# Bcat2 – Branched-chain-amino-acid aminotransferase, mitochondrial, Rattus norvegicus

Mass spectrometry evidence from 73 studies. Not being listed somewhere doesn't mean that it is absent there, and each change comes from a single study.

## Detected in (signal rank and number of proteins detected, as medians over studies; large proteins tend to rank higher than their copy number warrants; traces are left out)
submandibular gland  #260 of 4700 (1 study)
right ventricle  #230 of 3200 (2 studies, 200 to 260)
prostate  #280 of 3900 (1 study)
left ventricle  #330 of 5400 (1 study)
Sertoli cells  #360 of 4400 (1 study)
right atrium  #520 of 5700 (1 study)
heart left ventricle  #400 of 3300 (5 studies, 230 to 710)
heart  #320 of 2100 (14 studies, middle half 290 to 380)
left atrium  #540 of 5600 (1 study)
NR8383 cells  #500 of 3700 (2 studies, 410 to 590)
testis  #470 of 3000 (4 studies, 460 to 510)
kidney tubules  #680 of 5900 (1 study)
cochlea  #400 of 2000 (1 study)
heart ventricle  #430 of 2100 (1 study)
atrial cardiomyocytes  #620 of 4400 (1 study)
spermatocytes  #660 of 4300 (1 study)
gastrocnemius muscle  #200 of 400 (1 study)
NR8383 macrophages  #390 of 1300 (1 study)
ovary  #540 of 2400 (1 study)
bone marrow mesenchymal stromal cells  #1000 of 7300 (1 study)
plantaris muscle  #390 of 1100 (1 study)
kidney  #740 of 4000 (6 studies, 590 to 880)
skeletal muscle  #620 of 2600 (2 studies, 610 to 640)
lung  #920 of 5100 (3 studies, 740 to 1100)
muscle  #500 of 1400 (1 study)
colon  #560 of 1800 (1 study)
cardiomyocytes  #850 of 4000 (3 studies, 780 to 1500)
glomerulus  #1100 of 6200 (1 study)
spermatids  #1000 of 4200 (1 study)
cultured neuronal cells  #1300 of 6300 (1 study)
trigeminal ganglion  #1200 of 4800 (1 study)
R28 cells  #1300 of 4200 (1 study)
thymus  #1300 of 3800 (1 study)
cardiac fibroblasts  #1100 of 2800 (1 study)
cardiomyocyte-neuron co-culture  #1100 of 2500 (1 study)
spleen  #1200 of 2600 (1 study)
astrocytes  #1400 of 3700 (1 study)
PC12 cells  #1500 of 3700 (2 studies, 700 to 2200)
primitive heart tube  #2200 of 7100 (1 study)
heart primordium  #2500 of 7200 (1 study)
neurointermediate lobe of pituitary  #2700 of 7400 (2 studies, 2100 to 3400)
spinal cord  #2500 of 5500 (4 studies, 1600 to 3600)
frontal cortex  #2800 of 5800 (2 studies, 2300 to 3300)
brain  #3000 of 6100 (2 studies, 2100 to 3800)
cerebellar white matter  #2800 of 4900 (1 study)
cerebellum molecular layer  #3000 of 5100 (1 study)
nucleus accumbens  #3000 of 4600 (1 study)
hippocampus  #4300 of 8500 (2 studies, 3700 to 4800)
INS-1E cells  #5900 of 10000 (1 study)

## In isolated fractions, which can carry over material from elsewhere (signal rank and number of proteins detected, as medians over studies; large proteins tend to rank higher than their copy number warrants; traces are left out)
heart, mitochondria  #180 of 790 (1 study)
juxtamedullary renal cortex, depleted of abundant proteins  #250 of 1500 (1 study)
cardiomyocytes, membranes and myofilaments  #250 of 1500 (1 study)
outer renal cortex, depleted of abundant proteins  #250 of 1500 (1 study)
right ventricle, mitochondria  #720 of 2500 (1 study)

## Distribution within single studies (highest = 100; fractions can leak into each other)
right ventricle 100, left ventricle 67, right atrium 29, left atrium 24
heart 100, testis 60, kidney 39, skeletal muscle 35, down to liver 2
testis 100, kidney 89, skeletal muscle 75, lung 40
microvascular fragment spheroids 100, angiotumoroids 56, tumor cell spheroids 39

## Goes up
Rbm20 knockout vs wild type — ventricular heart tissue of 3-week-old rats — 1.7× (n=8)
3 days of differentiation vs undifferentiated myoblasts — membrane-enriched fraction of rat L6 myoblast cell line differentiated into myotubes — 1.7× (n=3)
7-day myotubes vs undifferentiated myoblasts — membrane-enriched fraction of rat L6 myoblast cell line differentiated into myotubes — 2.3× (n=3)

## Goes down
angiotumoroid (tumor cells plus microvascular fragments) vs microvascular fragment spheroid — angiotumoroids of primary rat breast tumor cells co-cultured with adipose-derived microvascular fragments in low-attachment culture vs spheroids of rat adipose-derived microvascular fragments grown in low-attachment culture — 1.8× (n=4)
TNBS-induced ulcerative colitis vs untreated control — colon tissue of rats — 1.7× (n=3)
myocardial infarction vs sham operation, 15 days after operation — heart tissue of rats — 1.5× (n=3)
15 days vs day of myocardial infarction, untreated — heart tissue of rats — 1.7× (n=3)

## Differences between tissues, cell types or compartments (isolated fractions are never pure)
cardiac fibroblasts vs cardiomyocytes — Rattus norvegicus — 1.6× lower (n=3)
kidney vs lung — Rattus norvegicus — 2.2× higher (n=8, technical repeats)
kidney vs liver — Rattus norvegicus — quantified only in kidney (n=3)
tubules vs glomeruli, after ex vivo perifusion — Rattus norvegicus — 2.7× higher (n=3)
left atrium vs left ventricle — heart tissue of rats — 2.5× lower (n=3)
lung vs kidney — Rattus norvegicus — 2.4× lower (n=4)
right atrium vs right ventricle — heart tissue of rats — 3.1× lower (n=3)
skeletal muscle vs heart — Rattus norvegicus — 2.4× lower (n=8, technical repeats)